## RPS15A, Uncharacterized protein in Canis lupus

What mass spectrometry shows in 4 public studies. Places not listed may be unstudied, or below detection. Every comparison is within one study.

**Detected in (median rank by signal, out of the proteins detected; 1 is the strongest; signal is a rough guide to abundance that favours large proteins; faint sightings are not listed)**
* endothelial colony-forming cells; #170 of 7200 (1 study)
* mammary tumor; #1200 of 2000 (1 study)

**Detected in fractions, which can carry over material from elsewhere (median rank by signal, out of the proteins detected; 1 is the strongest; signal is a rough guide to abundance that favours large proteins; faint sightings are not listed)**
* dog uterine stromal cells, extracellular vesicles; #110 of 2200 (1 study)
* distal colon, mucus; #700 of 3600 (1 study)
* proximal colon, mucus; #670 of 3200 (1 study)
* cecum, mucus; #680 of 2700 (1 study)
* duodenum, mucus; #780 of 3300 (1 study)
* jejunum, mucus; #1000 of 3500 (1 study)